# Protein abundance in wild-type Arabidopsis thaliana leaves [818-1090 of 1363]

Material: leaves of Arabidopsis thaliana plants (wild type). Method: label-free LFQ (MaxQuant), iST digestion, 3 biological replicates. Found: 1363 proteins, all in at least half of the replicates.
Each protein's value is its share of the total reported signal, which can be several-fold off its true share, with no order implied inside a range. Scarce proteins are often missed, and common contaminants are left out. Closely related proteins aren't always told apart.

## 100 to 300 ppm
Gene	Protein name
ACO4	1-aminocyclopropane-1-carboxylate oxidase 4
AHB2	Anaerobic nitrite reductase AHB2
ALDH5F1	Succinate-semialdehyde dehydrogenase, mitochondrial
At1g21440	At1g21440
At1g21680	DPP6 N-terminal domain-like protein
ATS1	Glycerol-3-phosphate acyltransferase, chloroplastic
CCT3	T-complex protein 1 subunit gamma
CDSP32	Thioredoxin-like protein CDSP32, chloroplastic
FMT	Clustered mitochondria protein
HIR3	Hypersensitive-induced response protein 3
PGI1	Glucose-6-phosphate isomerase 1, chloroplastic
SBP1	Selenium-binding protein 1
VHA-D	V-type proton ATPase subunit D

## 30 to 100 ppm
Symbol	Name
ABCF4	ABC transporter F family member 4
accD	Acetyl-coenzyme A carboxylase carboxyl transferase subunit beta, chloroplastic
ACT3/ACT1	Actin-3
AER	NADPH-dependent oxidoreductase 2-alkenal reductase
AHA11/AHA4	ATPase 11, plasma membrane-type
AIG2A	Protein AIG2 A
ALB3	Inner membrane protein ALBINO3, chloroplastic
ALDH10A8	Aminoaldehyde dehydrogenase ALDH10A8, chloroplastic
AMI1	Amidase 1
APP2	Aminopeptidase P2
ARALYDRAFT_336541	HIT domain-containing protein
ARALYDRAFT_888905	Oxidoreductase NAD-binding domain-containing protein
ASP1	Aspartate aminotransferase, mitochondrial
ASPG1	Protein ASPARTIC PROTEASE IN GUARD CELL 1
At1g01800	AT1G01800 protein
At1g03230	Eukaryotic aspartyl protease family protein
At1g06690	Uncharacterized oxidoreductase At1g06690, chloroplastic
At1g09310	T31J12.3 protein
At1g12230	transaldolase
At1g17220	Translation initiation factor IF-2, chloroplastic
At1g18070	Eukaryotic peptide chain release factor GTP-binding subunit
At1g19130	RmlC-like jelly roll fold protein
At1g29470	Probable methyltransferase PMT24
At1g30630	Coatomer subunit epsilon-1
At1g32220	Uncharacterized protein At1g32220, chloroplastic
At1g47710	Serpin-ZX
At1g58270	Expressed protein
At1g66430	Probable fructokinase-6, chloroplastic
At1g67350	At1g67350
At1g74260	Probable phosphoribosylformylglycinamidine synthase, chloroplastic/mitochondrial
At1g78150	AT1G78150 protein
At1g78820	EP1-like glycoprotein 1
At2g17340	Damage-control phosphatase At2g17340
At2g17695	UPF0548 protein At2g17695
At2g20360	NADH dehydrogenase [ubiquinone] 1 alpha subcomplex subunit 9, mitochondrial
At2g20760	Clathrin light chain 1
At2g21960	Expressed protein
At2g25830	Probable transcriptional regulatory protein At2g25830
At2g25970	F17H15.1/F17H15.1
At2g27680	At2g27680/F15K20.22
At2g31390	Probable fructokinase-1
At2g34040	Apoptosis inhibitory protein 5 (API5)
At2g34460	Uncharacterized protein At2g34460, chloroplastic
At2g42690	Phospholipase A1-IIdelta
At2g43945	Cysteine sulfinate desulfinase/cysteine desulfurase and related enzymes
At2g44640	Expressed protein
At2g47710	Adenine nucleotide alpha hydrolases-like superfamily protein
At3g04600	Tryptophan--tRNA ligase, cytoplasmic
At3g11930	Ethylene-responsive protein, putative
At3g12260	NADH dehydrogenase [ubiquinone] 1 alpha subcomplex subunit 6
At3g13860	Chaperonin CPN60-like 2, mitochondrial
At3g15980	Coatomer subunit beta'-3
At3g26450	Major latex protein, putative
At3g53970	Probable proteasome inhibitor
At3g57050	Cystathionine beta-lyase, chloroplastic
At3g62360	Carbohydrate-binding-like fold
At4g10320	Isoleucine--tRNA ligase, cytoplasmic
At4g10480	Nascent polypeptide-associated complex subunit alpha-like protein 4
At4g17100	Putative serine protease-like protein
At4g17720	Putative RRM-containing protein
At4g17830	Acetylornithine deacetylase
At4g18810	At4g18810
At4g24780	Probable pectate lyase 18
At4g29260	Acid phosphatase-like protein
At4g29680	Alkaline-phosphatase-like family protein
At4g36195	Prolyl carboxypeptidase like protein
At4g39680	SAP domain-containing protein
At5g05010	Coatomer subunit delta
At5g06060	Tropinone reductase homolog At5g06060
At5g07340	Calnexin homolog 2
At5g08530	NADH dehydrogenase [ubiquinone] flavoprotein 1, mitochondrial
At5g14260	Rubisco methyltransferase family protein
At5g14590	Isocitrate dehydrogenase [NADP], chloroplastic/mitochondrial
At5g19370	Rhodanese-like/PpiC domain-containing protein 12, chloroplastic
At5g26710	Glutamate--tRNA ligase, cytoplasmic
At5g28840	GDP-mannose 3,5-epimerase
At5g42765	Plasma membrane fusion protein
At5g63180	Probable pectate lyase 22
At5g66090	Cell wall integrity/stress response component
AXX17_At1g34280	Leucine-rich repeat-containing N-terminal plant-type domain-containing protein
AXX17_At4g23330	GST C-terminal domain-containing protein
AXX17_At5g33550	Peptidase S9 prolyl oligopeptidase catalytic domain-containing protein
BCAT3	Branched-chain-amino-acid aminotransferase 3, chloroplastic
BETAB-AD	Beta-adaptin-like protein B
BFRUCT4	Acid beta-fructofuranosidase 4, vacuolar
BXL1	Beta-D-xylosidase 1
CAP1	Cyclase-associated protein 1
CARA	Carbamoyl phosphate synthase small chain, chloroplastic
CBR2	NADH-cytochrome b5 reductase-like protein
CBSX2	CBS domain-containing protein CBSX2, chloroplastic
CCD1	Carotenoid 9,10(9',10')-cleavage dioxygenase 1
CCD4	Probable carotenoid cleavage dioxygenase 4, chloroplastic
CCT6B	T-complex protein 1 subunit zeta 2
CCT7	T-complex protein 1 subunit eta
CGR2	Probable pectin methylesterase CGR2
CGS1	Cystathionine gamma-synthase 1, chloroplastic
CHC2	Clathrin heavy chain 2
CHLD	Magnesium-chelatase subunit ChlD, chloroplastic
CHLG	Chlorophyll synthase, chloroplastic
CIB22	NADH dehydrogenase [ubiquinone] 1 beta subcomplex subunit 9
CINV1	Alkaline/neutral invertase CINV1
CLPP2	ATP-dependent Clp protease proteolytic subunit 2, mitochondrial
CLPP3	ATP-dependent Clp protease proteolytic subunit 3, chloroplastic
CLPR4	ATP-dependent Clp protease proteolytic subunit-related protein 4, chloroplastic
CML12	Calmodulin-like protein 12
CRT3	Calreticulin-3
CYP19-3	Peptidyl-prolyl cis-trans isomerase CYP19-3
CYP26-2	Peptidyl-prolyl cis-trans isomerase CYP26-2, chloroplastic
DCD	Bifunctional D-cysteine desulfhydrase/1-aminocyclopropane-1-carboxylate deaminase, mitochondrial
DCP5	Protein decapping 5
DDI1	Protein DNA-DAMAGE INDUCIBLE 1
DHQS	3-dehydroquinate synthase, chloroplastic
DRP1A	Phragmoplastin DRP1A
DSK2B	Ubiquitin domain-containing protein DSK2b
E1-BETA-2	Pyruvate dehydrogenase E1 component subunit beta-3, chloroplastic
ECT2	YTH domain-containing protein ECT2
EDD1	Glycine--tRNA ligase, chloroplastic/mitochondrial 2
EGY2	Probable zinc metalloprotease EGY2, chloroplastic
EMB2247	Valine--tRNA ligase, chloroplastic/mitochondrial 2
F14P3.15	Eukaryotic translation initiation factor 3 subunit M
F15G16.210	Eukaryotic aspartyl protease family protein
F15H11.2	AT1G70770 protein
F25A4.12	F25A4.12 protein
F8F6_90	Emb|CAB85508.1
FAB2	Stearoyl-[acyl-carrier-protein] 9-desaturase 7, chloroplastic
FER3	Ferritin-3, chloroplastic
FKBP16-4	Peptidyl-prolyl cis-trans isomerase FKBP16-4, chloroplastic
FKBP19	Peptidyl-prolyl cis-trans isomerase FKBP19, chloroplastic
FKBP62	Peptidyl-prolyl cis-trans isomerase FKBP62
FLA1	Fasciclin-like arabinogalactan protein 1
FQR1/At4g27270	NAD(P)H dehydrogenase (quinone) FQR1
G6PD5	Glucose-6-phosphate 1-dehydrogenase 5, cytoplasmic
GATB	Glutamyl-tRNA(Gln) amidotransferase subunit B, chloroplastic/mitochondrial
GDPDL3	Glycerophosphodiester phosphodiesterase GDPDL3
GET3B	ATPase GET3B
GGH2	Gamma-glutamyl hydrolase 2
GLB1	Nitrogen regulatory protein P-II homolog
GLYR2	Glyoxylate/succinic semialdehyde reductase 2, chloroplastic
GRXC4	Glutaredoxin-C4
GSH2	Glutathione synthetase, chloroplastic
GSTL2	Glutathione S-transferase L2, chloroplastic
GSTU5	Glutathione S-transferase U5
HACL	2-hydroxyacyl-CoA lyase
HBP1	At1g17100
HCF164	Thioredoxin-like protein HCF164, chloroplastic
HCF173	Protein HIGH CHLOROPHYLL FLUORESCENCE PHENOTYPE 173, chloroplastic
HDT2	Histone deacetylase HDT2
HEME1	Uroporphyrinogen decarboxylase 1, chloroplastic
HINT1	Adenylylsulfatase HINT1
HIR2	Hypersensitive-induced response protein 2
HISN4	Imidazole glycerol phosphate synthase hisHF, chloroplastic
IBI1	Aspartate--tRNA ligase 2, cytoplasmic
IF3-2	Translation initiation factor IF3-2, chloroplastic
IMPL1	Phosphatase IMPL1, chloroplastic
IPMS1	2-isopropylmalate synthase 1, chloroplastic
IPP2	Isopentenyl-diphosphate Delta-isomerase II, chloroplastic
ISA3	Isoamylase 3, chloroplastic
LECRK41	L-type lectin-domain containing receptor kinase IV.1
LRX5	Leucine-rich repeat extensin-like protein 5
MBD10	Methyl-CpG-binding domain-containing protein 10
MEE13.8	P-loop containing nucleoside triphosphate hydrolases superfamily protein
MIC60	MICOS complex subunit MIC60, mitochondrial
MOJ9.20	Eukaryotic aspartyl protease family protein
MORF2	Multiple organellar RNA editing factor 2, chloroplastic
MPT3	Mitochondrial phosphate carrier protein 3, mitochondrial
MRF3	MA3 DOMAIN-CONTAINING TRANSLATION REGULATORY FACTOR 3
MSRA3/MSRA1	Peptide methionine sulfoxide reductase A3
MTG13.11	Low-density receptor-like protein
MUA22.2	Translocon-associated protein beta (TRAPB) family protein
MUR1	GDP-mannose 4,6 dehydratase 2
MXC17.8	AT5g24690/MXC17_8
NAA15	N-terminal acetyltransferase A complex auxiliary subunit NAA15
NAD-ME1	NAD-dependent malic enzyme 1, mitochondrial
NAP1;1	Nucleosome assembly protein 1;1
ndhI	NAD(P)H-quinone oxidoreductase subunit I, chloroplastic
ndhM	NAD(P)H-quinone oxidoreductase subunit M, chloroplastic
NOP5-2	Probable nucleolar protein 5-2
NQR	NADPH:quinone oxidoreductase
NTF2	Nuclear transport factor 2
NTR2	Thioredoxin reductase 2
ORP3C	Oxysterol-binding protein-related protein 3C
OTC	Ornithine transcarbamylase, chloroplastic
OVA3	Glutamate--tRNA ligase, chloroplastic/mitochondrial
OVA6	Proline--tRNA ligase, chloroplastic/mitochondrial
PAP12	Probable plastid-lipid-associated protein 12, chloroplastic
PAP26	Bifunctional purple acid phosphatase 26
PATL4	Patellin-4
PBE1/PBE2	Proteasome subunit beta type-5-A
PBF1	Proteasome subunit beta type-1
PBP1	PYK10-binding protein 1
PDIL1-3	Protein disulfide isomerase-like 1-3
PER42	Peroxidase 42
PFP-ALPHA1	Pyrophosphate--fructose 6-phosphate 1-phosphotransferase subunit alpha 1
PGD1	6-phosphogluconate dehydrogenase, decarboxylating 1, chloroplastic
PGDH2	D-3-phosphoglycerate dehydrogenase 2, chloroplastic
PHOS34	Universal stress protein PHOS34
PK	Pyridoxal kinase
PLC2	Phosphoinositide phospholipase C 2
PMD2	Peroxisomal and mitochondrial division factor 2
PNSB2	Photosynthetic NDH subunit of subcomplex B 2, chloroplastic
PNSL1	Photosynthetic NDH subunit of lumenal location 1, chloroplastic
PPD5	PsbP domain-containing protein 5, chloroplastic
PSAT1	Phosphoserine aminotransferase 1, chloroplastic
PYRE-F	Uridine 5'-monophosphate synthase
RABA2A	Ras-related protein RABA2a
RABD2C/RABD2B	Ras-related protein RABD2c
RABG3F	Ras-related protein RABG3f
RACK1C	Small ribosomal subunit protein RACK1x
RBG2	Glycine-rich RNA-binding protein 2, mitochondrial
REC2	Protein REDUCED CHLOROPLAST COVERAGE 2
RGGC	RGG repeats nuclear RNA binding protein C
RH38	DEAD-box ATP-dependent RNA helicase 38
RHD3	Protein ROOT HAIR DEFECTIVE 3
RNJ	Ribonuclease J
RPL10C	Large ribosomal subunit protein uL16x
RPL13AA	Large ribosomal subunit protein uL13z
RPL24	Large ribosomal subunit protein uL24c
RPL27B	Large ribosomal subunit protein eL27y
RPL7AB	Large ribosomal subunit protein eL8y
RPN10	26S proteasome non-ATPase regulatory subunit 4 homolog
RPN3A	26S proteasome non-ATPase regulatory subunit 3 homolog A
RPN7	26S proteasome non-ATPase regulatory subunit 6 homolog
RPS12A	Small ribosomal subunit protein eS12z
RPS13	Small ribosomal subunit protein uS13c
rps15	Small ribosomal subunit protein uS15c
RPS7B	Small ribosomal subunit protein eS7y
RPS9	Small ribosomal subunit protein uS9c
RPT1A	26S proteasome regulatory subunit 7 homolog A
RPT5A/RPT5B	26S proteasome regulatory subunit 6A homolog A
SBE2.1	1,4-alpha-glucan-branching enzyme 2-1, chloroplastic/amyloplastic
SBT1.8	Subtilisin-like protease SBT1.8
SBT4.1	Subtilisin-like protease SBT4.1
SCPL35	Serine carboxypeptidase-like 35
SDR1	(+)-neomenthol dehydrogenase
SECE1	Preprotein translocase subunit SECE1
SEOB	Protein SIEVE ELEMENT OCCLUSION B
SKS4	At4g22010
sks5	AT1G76160 protein
SOX	Sulfite oxidase
SPS1	Sucrose-phosphate synthase 1
SQD1	UDP-sulfoquinovose synthase, chloroplastic
SR34	Serine/arginine-rich-splicing factor SR34
SS1	Starch synthase 1, chloroplastic/amyloplastic
SUR1	S-alkyl-thiohydroximate lyase SUR1
SVR3	Putative elongation factor TypA-like SVR3, chloroplastic
TGD2	Protein TRIGALACTOSYLDIACYLGLYCEROL 2, chloroplastic
TL20.3	Thylakoid lumenal protein TL20.3, chloroplastic
TRN1	Transportin-1
TS1	Threonine synthase 1, chloroplastic
TWN2	Valine--tRNA ligase, mitochondrial 1
UBC35	Ubiquitin-conjugating enzyme E2 35
UBP12	Ubiquitin C-terminal hydrolase 12
UGGT	UDP-glucose:glycoprotein glucosyltransferase
UGP1	UTP--glucose-1-phosphate uridylyltransferase 1
UGT79B2/UGT79B3	UDP-glycosyltransferase 79B2
UXS3	UDP-glucuronic acid decarboxylase 3
VCS	Enhancer of mRNA-decapping protein 4
VLN3	Villin-3
WPP2	WPP domain-containing protein 2
ZEP	Zeaxanthin epoxidase, chloroplastic